## Gallus gallus ATP6V1G1 (V-type proton ATPase subunit G)

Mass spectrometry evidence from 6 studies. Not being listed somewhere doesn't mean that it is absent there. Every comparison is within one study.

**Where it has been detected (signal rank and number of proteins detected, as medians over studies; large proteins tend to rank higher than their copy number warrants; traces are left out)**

- brain [rank 590 of 6300 (1 study)]
- skeletal muscle [rank 490 of 1000 (1 study)]
- liver [rank 1100 of 3300 (2 studies, 790 to 1500)]
- DT40 cells [rank 2200 of 5100 (2 studies, 2000 to 2400)]
- chondrogenic micromass culture [rank 3700 of 5900 (1 study)]

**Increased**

- day 15 vs day 1 of chondrogenic culture [chondrogenic micromass cultures from chicken embryonic limb bud chondroprogenitor cells]: 2.4x (n=3)